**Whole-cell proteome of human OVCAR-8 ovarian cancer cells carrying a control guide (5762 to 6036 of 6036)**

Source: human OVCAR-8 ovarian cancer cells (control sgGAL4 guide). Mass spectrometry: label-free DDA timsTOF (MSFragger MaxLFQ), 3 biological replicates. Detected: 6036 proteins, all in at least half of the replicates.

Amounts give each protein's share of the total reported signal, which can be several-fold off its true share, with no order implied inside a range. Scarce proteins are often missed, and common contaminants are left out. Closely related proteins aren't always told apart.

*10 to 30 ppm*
{"gene": "ACAD8", "description": "Isobutyryl-CoA dehydrogenase, mitochondrial"}
{"gene": "ACADS", "description": "Short-chain specific acyl-CoA dehydrogenase, mitochondrial"}
{"gene": "ACSL1", "description": "Long-chain-fatty-acid--CoA ligase 1"}
{"gene": "AGPAT2", "description": "1-acyl-sn-glycerol-3-phosphate acyltransferase beta"}
{"gene": "ALKBH7", "description": "Alpha-ketoglutarate-dependent dioxygenase alkB homolog 7, mitochondrial"}
{"gene": "ANK2", "description": "Ankyrin-2"}
{"gene": "ANKRD50", "description": "Ankyrin repeat domain-containing protein 50"}
{"gene": "APOBEC3F", "description": "DNA dC->dU-editing enzyme APOBEC-3F"}
{"gene": "ARHGAP18", "description": "Rho GTPase-activating protein 18"}
{"gene": "ARMC9", "description": "LisH domain-containing protein ARMC9"}
{"gene": "ATP11C", "description": "Phospholipid-transporting ATPase IG"}
{"gene": "ATP13A3", "description": "Polyamine-transporting ATPase 13A3"}
{"gene": "ATXN7L3", "description": "Ataxin-7-like protein 3"}
{"gene": "BDH2", "description": "Dehydrogenase/reductase SDR family member 6"}
{"gene": "BEND3", "description": "BEN domain-containing protein 3"}
{"gene": "BOD1", "description": "Biorientation of chromosomes in cell division protein 1"}
{"gene": "C1orf50", "description": "Uncharacterized protein C1orf50"}
{"gene": "C3orf38", "description": "Uncharacterized protein C3orf38"}
{"gene": "CCDC186", "description": "Coiled-coil domain-containing protein 186"}
{"gene": "CCNDBP1", "description": "Cyclin-D1-binding protein 1"}
{"gene": "CDCA3", "description": "Cell division cycle-associated protein 3"}
{"gene": "CEP76", "description": "Centrosomal protein of 76 kDa"}
{"gene": "CLASRP", "description": "CLK4-associating serine/arginine rich protein"}
{"gene": "CLEC16A", "description": "Protein CLEC16A"}
{"gene": "COPRS", "description": "Coordinator of PRMT5 and differentiation stimulator"}
{"gene": "COPS9", "description": "COP9 signalosome complex subunit 9"}
{"gene": "COQ10B", "description": "Coenzyme Q-binding protein COQ10 homolog B, mitochondrial"}
{"gene": "CRACD", "description": "Capping protein-inhibiting regulator of actin dynamics"}
{"gene": "CTSH", "description": "Pro-cathepsin H"}
{"gene": "CTSS", "description": "Cathepsin S"}
{"gene": "DCAF11", "description": "DDB1- and CUL4-associated factor 11"}
{"gene": "DECR2", "description": "Peroxisomal 2,4-dienoyl-CoA reductase [(3E)-enoyl-CoA-producing]"}
{"gene": "EEF1AKMT4", "description": "EEF1A lysine methyltransferase 4"}
{"gene": "ELF1", "description": "ETS-related transcription factor Elf-1"}
{"gene": "ELL", "description": "RNA polymerase II elongation factor ELL"}
{"gene": "ENO3", "description": "Beta-enolase"}
{"gene": "EPM2AIP1", "description": "EPM2A-interacting protein 1"}
{"gene": "ERN1", "description": "Serine/threonine-protein kinase/endoribonuclease IRE1"}
{"gene": "EXOG", "description": "Nuclease EXOG, mitochondrial"}
{"gene": "FBXO45", "description": "F-box/SPRY domain-containing protein 1"}
{"gene": "FOXJ3", "description": "Forkhead box protein J3"}
{"gene": "FYN", "description": "Tyrosine-protein kinase Fyn"}
{"gene": "GIGYF1", "description": "GRB10-interacting GYF protein 1"}
{"gene": "GNA12", "description": "Guanine nucleotide-binding protein subunit alpha-12"}
{"gene": "GNPTG", "description": "N-acetylglucosamine-1-phosphotransferase subunit gamma"}
{"gene": "HDAC6", "description": "Protein deacetylase HDAC6"}
{"gene": "HDDC3", "description": "Guanosine-3',5'-bis(diphosphate) 3'-pyrophosphohydrolase MESH1"}
{"gene": "HUS1", "description": "Checkpoint protein HUS1"}
{"gene": "IMPACT", "description": "Protein IMPACT"}
{"gene": "IQSEC3", "description": "IQ motif and SEC7 domain-containing protein 3"}
{"gene": "KANK1", "description": "KN motif and ankyrin repeat domain-containing protein 1"}
{"gene": "KANK2", "description": "KN motif and ankyrin repeat domain-containing protein 2"}
{"gene": "KAT6A", "description": "Histone acetyltransferase KAT6A"}
{"gene": "KIAA0930", "description": "Uncharacterized protein KIAA0930"}
{"gene": "KIF20B", "description": "Kinesin-like protein KIF20B"}
{"gene": "KIF5C", "description": "Kinesin heavy chain isoform 5C"}
{"gene": "KNTC1", "description": "Kinetochore-associated protein 1"}
{"gene": "LIN54", "description": "Protein lin-54 homolog"}
{"gene": "LRRC1", "description": "Leucine-rich repeat-containing protein 1"}
{"gene": "MATN2", "description": "Matrilin-2"}
{"gene": "MBOAT2", "description": "Membrane-bound glycerophospholipid O-acyltransferase 2"}
{"gene": "MCF2L2", "description": "Probable guanine nucleotide exchange factor MCF2L2"}
{"gene": "MCUR1", "description": "Mitochondrial calcium uniporter regulator 1"}
{"gene": "METTL15", "description": "12S rRNA N(4)-cytidine methyltransferase METTL15"}
{"gene": "Mgu", "description": "Uroporphyrinogen-III synthase"}
{"gene": "MINK1", "description": "Misshapen-like kinase 1"}
{"gene": "MIS12", "description": "Protein MIS12 homolog"}
{"gene": "MRPL52", "description": "Large ribosomal subunit protein mL52"}
{"gene": "MRTFA", "description": "Myocardin-related transcription factor A"}
{"gene": "MSL3", "description": "MSL complex subunit 3"}
{"gene": "MTHFSD", "description": "Methenyltetrahydrofolate synthase domain-containing protein"}
{"gene": "MUL1", "description": "Mitochondrial ubiquitin ligase activator of NFKB 1"}
{"gene": "NRBF2", "description": "Nuclear receptor-binding factor 2"}
{"gene": "NSRP1", "description": "Nuclear speckle splicing regulatory protein 1"}
{"gene": "OAS3", "description": "2'-5'-oligoadenylate synthase 3"}
{"gene": "OPA3", "description": "Optic atrophy 3 protein"}
{"gene": "PANK3", "description": "Pantothenate kinase 3"}
{"gene": "PINX1", "description": "PIN2/TERF1-interacting telomerase inhibitor 1"}
{"gene": "PKIG", "description": "cAMP-dependent protein kinase inhibitor gamma"}
{"gene": "POC1A", "description": "POC1 centriolar protein homolog A"}
{"gene": "POLR3H", "description": "DNA-directed RNA polymerase III subunit RPC8"}
{"gene": "PPTC7", "description": "Protein phosphatase PTC7 homolog"}
{"gene": "PREX1", "description": "Phosphatidylinositol 3,4,5-trisphosphate-dependent Rac exchanger 1 protein"}
{"gene": "PRXL2B", "description": "Prostamide/prostaglandin F synthase"}
{"gene": "RBL2", "description": "Retinoblastoma-like protein 2"}
{"gene": "RCOR3", "description": "REST corepressor 3"}
{"gene": "RIC1", "description": "Guanine nucleotide exchange factor subunit RIC1"}
{"gene": "RIOX1", "description": "Ribosomal oxygenase 1"}
{"gene": "RNF123", "description": "E3 ubiquitin-protein ligase RNF123"}
{"gene": "RPAP2", "description": "Putative RNA polymerase II subunit B1 CTD phosphatase RPAP2"}
{"gene": "RPS6KA5", "description": "Ribosomal protein S6 kinase alpha-5"}
{"gene": "SALL2", "description": "Sal-like protein 2"}
{"gene": "SELENOS", "description": "Selenoprotein S"}
{"gene": "SIKE1", "description": "Suppressor of IKBKE 1"}
{"gene": "SIRT3", "description": "NAD-dependent protein deacetylase sirtuin-3, mitochondrial"}
{"gene": "SLC12A2", "description": "Solute carrier family 12 member 2"}
{"gene": "SLC25A20", "description": "Mitochondrial carnitine/acylcarnitine carrier protein"}
{"gene": "SLC30A1", "description": "Proton-coupled zinc antiporter SLC30A1"}
{"gene": "SLC35A3", "description": "UDP-N-acetylglucosamine transporter"}
{"gene": "SLC5A6", "description": "Sodium-dependent multivitamin transporter"}
{"gene": "SMCR8", "description": "Guanine nucleotide exchange protein SMCR8"}
{"gene": "SNUPN", "description": "Snurportin-1"}
{"gene": "SPATA33", "description": "Spermatogenesis-associated protein 33"}
{"gene": "SPEN", "description": "Msx2-interacting protein"}
{"gene": "SRXN1", "description": "Sulfiredoxin-1"}
{"gene": "SSX2IP", "description": "Afadin- and alpha-actinin-binding protein"}
{"gene": "SYNE3", "description": "Nesprin-3"}
{"gene": "SYTL4", "description": "Synaptotagmin-like protein 4"}
{"gene": "TBC1D31", "description": "TBC1 domain family member 31"}
{"gene": "THBS3", "description": "Thrombospondin-3"}
{"gene": "TLN2", "description": "Talin-2"}
{"gene": "TMEM38B", "description": "Trimeric intracellular cation channel type B"}
{"gene": "TMLHE", "description": "Trimethyllysine dioxygenase, mitochondrial"}
{"gene": "TRIM11", "description": "E3 ubiquitin-protein ligase TRIM11"}
{"gene": "TRIM44", "description": "Tripartite motif-containing protein 44"}
{"gene": "TRPM4", "description": "Transient receptor potential cation channel subfamily M member 4"}
{"gene": "TSEN54", "description": "tRNA-splicing endonuclease subunit Sen54"}
{"gene": "TTC7B", "description": "Tetratricopeptide repeat protein 7B"}
{"gene": "UNC119", "description": "Protein unc-119 homolog A"}
{"gene": "UPRT", "description": "Uracil phosphoribosyltransferase homolog"}
{"gene": "VPS37C", "description": "Vacuolar protein sorting-associated protein 37C"}
{"gene": "WNK4", "description": "Serine/threonine-protein kinase WNK4"}
{"gene": "ZDHHC4", "description": "Palmitoyltransferase ZDHHC4"}
{"gene": "ZEB1", "description": "Zinc finger E-box-binding homeobox 1"}
{"gene": "ZFHX3", "description": "Zinc finger homeobox protein 3"}
{"gene": "ZFP64", "description": "Zinc finger protein 64"}
{"gene": "ZMIZ2", "description": "Zinc finger MIZ domain-containing protein 2"}
{"gene": "ZNF573", "description": "Zinc finger protein 573"}
{"gene": "ZNF592", "description": "Zinc finger protein 592"}
{"gene": "ZWILCH", "description": "Protein zwilch homolog"}

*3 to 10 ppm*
{"gene": "ABAT", "protein": "4-aminobutyrate aminotransferase, mitochondrial"}
{"gene": "ACAA2", "protein": "3-ketoacyl-CoA thiolase, mitochondrial"}
{"gene": "ACSS1", "protein": "Acetyl-coenzyme A synthetase 2-like, mitochondrial"}
{"gene": "ACTMAP", "protein": "Actin maturation protease"}
{"gene": "ADCY9", "protein": "Adenylate cyclase type 9"}
{"gene": "AGMAT", "protein": "Guanidino acid hydrolase, mitochondrial"}
{"gene": "AGO3", "protein": "Protein argonaute-3"}
{"gene": "AHCYL2", "protein": "Adenosylhomocysteinase 3"}
{"gene": "AKIRIN2", "protein": "Akirin-2"}
{"gene": "ANKRD49", "protein": "Ankyrin repeat domain-containing protein 49"}
{"gene": "ARHGAP27", "protein": "Rho GTPase-activating protein 27"}
{"gene": "ATAT1", "protein": "Alpha-tubulin N-acetyltransferase 1"}
{"gene": "ATG2B", "protein": "Autophagy-related protein 2 homolog B"}
{"gene": "B4GALT5", "protein": "Beta-1,4-galactosyltransferase 5"}
{"gene": "BAK1", "protein": "Bcl-2 homologous antagonist/killer"}
{"gene": "BOLA3", "protein": "BolA-like protein 3"}
{"gene": "BORCS6", "protein": "BLOC-1-related complex subunit 6"}
{"gene": "BRPF1", "protein": "Peregrin"}
{"gene": "CACUL1", "protein": "CDK2-associated and cullin domain-containing protein 1"}
{"gene": "CAMSAP3", "protein": "Calmodulin-regulated spectrin-associated protein 3"}
{"gene": "CBX4", "protein": "E3 SUMO-protein ligase CBX4"}
{"gene": "CCDC137", "protein": "Coiled-coil domain-containing protein 137"}
{"gene": "CCNB2", "protein": "G2/mitotic-specific cyclin-B2"}
{"gene": "CDC7", "protein": "Cell division cycle 7-related protein kinase"}
{"gene": "CENPU", "protein": "Centromere protein U"}
{"gene": "CEP135", "protein": "Centrosomal protein of 135 kDa"}
{"gene": "CERS4", "protein": "Ceramide synthase 4"}
{"gene": "COA1", "protein": "Cytochrome c oxidase assembly factor 1 homolog"}
{"gene": "DNAL1", "protein": "Dynein axonemal light chain 1"}
{"gene": "DPP8", "protein": "Dipeptidyl peptidase 8"}
{"gene": "DTX3", "protein": "Probable E3 ubiquitin-protein ligase DTX3"}
{"gene": "EEF1AKMT2", "protein": "EEF1A lysine methyltransferase 2"}
{"gene": "ERICH1", "protein": "Glutamate-rich protein 1"}
{"gene": "FAM171A2", "protein": "Protein FAM171A2"}
{"gene": "FAM83G", "protein": "Protein FAM83G"}
{"gene": "FBXO6", "protein": "F-box only protein 6"}
{"gene": "FGF1", "protein": "Fibroblast growth factor 1"}
{"gene": "FHIP2B", "protein": "FHF complex subunit HOOK-interacting protein 2B"}
{"gene": "FKBPL", "protein": "FK506-binding protein-like"}
{"gene": "FLCN", "protein": "Folliculin"}
{"gene": "FLYWCH1", "protein": "FLYWCH-type zinc finger-containing protein 1"}
{"gene": "FRMD8", "protein": "FERM domain-containing protein 8"}
{"gene": "FUCA1", "protein": "Tissue alpha-L-fucosidase"}
{"gene": "GAB2", "protein": "GRB2-associated-binding protein 2"}
{"gene": "GLIPR1", "protein": "Glioma pathogenesis-related protein 1"}
{"gene": "GOLGA1", "protein": "Golgin subfamily A member 1"}
{"gene": "GPATCH2", "protein": "G patch domain-containing protein 2"}
{"gene": "GPX7", "protein": "Glutathione peroxidase 7"}
{"gene": "GSE1", "protein": "Genetic suppressor element 1"}
{"gene": "HBQ1", "protein": "Hemoglobin subunit theta-1"}
{"gene": "HERPUD1", "protein": "Homocysteine-responsive endoplasmic reticulum-resident ubiquitin-like domain member 1 protein"}
{"gene": "HOMEZ", "protein": "Homeobox and leucine zipper protein Homez"}
{"gene": "IFIT2", "protein": "Interferon-induced protein with tetratricopeptide repeats 2"}
{"gene": "IPO8", "protein": "Importin-8"}
{"gene": "JRK", "protein": "Jerky protein homolog"}
{"gene": "KCTD10", "protein": "BTB/POZ domain-containing adapter for CUL3-mediated RhoA degradation protein 3"}
{"gene": "KDELR2", "protein": "ER lumen protein-retaining receptor 2"}
{"gene": "KDM3A", "protein": "Lysine-specific demethylase 3A"}
{"gene": "KHNYN", "protein": "Protein KHNYN"}
{"gene": "KIF20A", "protein": "Kinesin-like protein KIF20A"}
{"gene": "LAMTOR4", "protein": "Ragulator complex protein LAMTOR4"}
{"gene": "LARP6", "protein": "La-related protein 6"}
{"gene": "LMTK2", "protein": "Serine/threonine-protein kinase LMTK2"}
{"gene": "MBIP", "protein": "MAP3K12-binding inhibitory protein 1"}
{"gene": "MCRS1", "protein": "Microspherule protein 1"}
{"gene": "MPP1", "protein": "55 kDa erythrocyte membrane protein"}
{"gene": "MTRF1L", "protein": "Peptide chain release factor 1-like, mitochondrial"}
{"gene": "NAB1", "protein": "NGFI-A-binding protein 1"}
{"gene": "NAT1", "protein": "Arylamine N-acetyltransferase 1"}
{"gene": "NBEAL1", "protein": "Neurobeachin-like protein 1"}
{"gene": "NFAT5", "protein": "Nuclear factor of activated T-cells 5"}
{"gene": "NFRKB", "protein": "Nuclear factor related to kappa-B-binding protein"}
{"gene": "NHSL3", "protein": "NHS-like protein 3"}
{"gene": "NME6", "protein": "Nucleoside diphosphate kinase 6"}
{"gene": "OARD1", "protein": "ADP-ribose glycohydrolase OARD1"}
{"gene": "OBI1", "protein": "ORC ubiquitin ligase 1"}
{"gene": "ORC1", "protein": "Origin recognition complex subunit 1"}
{"gene": "PARVG", "protein": "Gamma-parvin"}
{"gene": "PCGF2", "protein": "Polycomb group RING finger protein 2"}
{"gene": "PCGF6", "protein": "Polycomb group RING finger protein 6"}
{"gene": "PHF21A", "protein": "PHD finger protein 21A"}
{"gene": "PIAS3", "protein": "E3 SUMO-protein ligase PIAS3"}
{"gene": "PLD1", "protein": "Phospholipase D1"}
{"gene": "PLD2", "protein": "Phospholipase D2"}
{"gene": "PLEKHM2", "protein": "Pleckstrin homology domain-containing family M member 2"}
{"gene": "PLTP", "protein": "Phospholipid transfer protein"}
{"gene": "POMGNT1", "protein": "Protein O-linked-mannose beta-1,2-N-acetylglucosaminyltransferase 1"}
{"gene": "PPP1R14C", "protein": "Protein phosphatase 1 regulatory subunit 14C"}
{"gene": "PPP4R3B", "protein": "Serine/threonine-protein phosphatase 4 regulatory subunit 3B"}
{"gene": "PRUNE1", "protein": "Exopolyphosphatase PRUNE1"}
{"gene": "PTGFRN", "protein": "Prostaglandin F2 receptor negative regulator"}
{"gene": "PTPRN2", "protein": "Receptor-type tyrosine-protein phosphatase N2"}
{"gene": "PUS10", "protein": "tRNA pseudouridine synthase Pus10"}
{"gene": "R3HDM1", "protein": "R3H domain-containing protein 1"}
{"gene": "RAB33B", "protein": "Ras-related protein Rab-33B"}
{"gene": "RAD17", "protein": "Cell cycle checkpoint protein RAD17"}
{"gene": "RADIL", "protein": "Ras-associating and dilute domain-containing protein"}
{"gene": "RC3H2", "protein": "Roquin-2"}
{"gene": "RCHY1", "protein": "RING finger and CHY zinc finger domain-containing protein 1"}
{"gene": "RINT1", "protein": "RAD50-interacting protein 1"}
{"gene": "RLF", "protein": "Zinc finger protein Rlf"}
{"gene": "RPAIN", "protein": "RPA-interacting protein"}
{"gene": "RTN1", "protein": "Reticulon-1"}
{"gene": "RTN4IP1", "protein": "NAD(P)H oxidoreductase RTN4IP1, mitochondrial"}
{"gene": "RYBP", "protein": "RING1 and YY1-binding protein"}
{"gene": "SEC14L1", "protein": "SEC14-like protein 1"}
{"gene": "SENP8", "protein": "Sentrin-specific protease 8"}
{"gene": "SERPINB2", "protein": "Plasminogen activator inhibitor 2"}
{"gene": "SH3PXD2A", "protein": "SH3 and PX domain-containing protein 2A"}
{"gene": "SHROOM1", "protein": "Protein Shroom1"}
{"gene": "SLC11A2", "protein": "Natural resistance-associated macrophage protein 2"}
{"gene": "SLC16A7", "protein": "Monocarboxylate transporter 2"}
{"gene": "SLC6A15", "protein": "Sodium-dependent neutral amino acid transporter B(0)AT2"}
{"gene": "SNX14", "protein": "Sorting nexin-14"}
{"gene": "STAT5A", "protein": "Signal transducer and activator of transcription 5A"}
{"gene": "TACC2", "protein": "Transforming acidic coiled-coil-containing protein 2"}
{"gene": "TEP1", "protein": "Telomerase protein component 1"}
{"gene": "TEPSIN", "protein": "AP-4 complex accessory subunit Tepsin"}
{"gene": "TFAP4", "protein": "Transcription factor AP-4"}
{"gene": "TNFAIP8", "protein": "Tumor necrosis factor alpha-induced protein 8"}
{"gene": "TPRN", "protein": "Taperin"}
{"gene": "TRIML2", "protein": "Probable E3 ubiquitin-protein ligase TRIML2"}
{"gene": "TSPYL1", "protein": "Testis-specific Y-encoded-like protein 1"}
{"gene": "TTC21B", "protein": "Tetratricopeptide repeat protein 21B"}
{"gene": "TUFT1", "protein": "Tuftelin"}
{"gene": "TXNL4B", "protein": "Thioredoxin-like protein 4B"}
{"gene": "TYW1", "protein": "S-adenosyl-L-methionine-dependent tRNA 4-demethylwyosine synthase TYW1"}
{"gene": "UCKL1", "protein": "Uridine-cytidine kinase-like 1"}
{"gene": "UMAD1", "protein": "UBAP1-MVB12-associated (UMA)-domain containing protein 1"}
{"gene": "USP30", "protein": "Ubiquitin carboxyl-terminal hydrolase 30"}
{"gene": "USP40", "protein": "Ubiquitin carboxyl-terminal hydrolase 40"}
{"gene": "VARS2", "protein": "Valine--tRNA ligase, mitochondrial"}
{"gene": "WDR45B", "protein": "WD repeat domain phosphoinositide-interacting protein 3"}
{"gene": "WDR59", "protein": "GATOR2 complex protein WDR59"}
{"gene": "WDR76", "protein": "WD repeat-containing protein 76"}
{"gene": "YAF2", "protein": "YY1-associated factor 2"}
{"gene": "YEATS2", "protein": "YEATS domain-containing protein 2"}
{"gene": "YIPF2", "protein": "Protein YIPF2"}
{"gene": "ZFYVE9", "protein": "Zinc finger FYVE domain-containing protein 9"}
{"gene": "ZKSCAN8", "protein": "Zinc finger protein with KRAB and SCAN domains 8"}
{"gene": "ZNF574", "protein": "Zinc finger protein 574"}
{"gene": "ZSCAN26", "protein": "Zinc finger and SCAN domain-containing protein 26"}
{"gene": "ZWINT", "protein": "Outer kinetochore KNL1 complex subunit ZWINT"}

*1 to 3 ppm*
{"gene": "RFXAP", "protein": "Regulatory factor X-associated protein"}
{"gene": "USP43", "protein": "Ubiquitin carboxyl-terminal hydrolase 43"}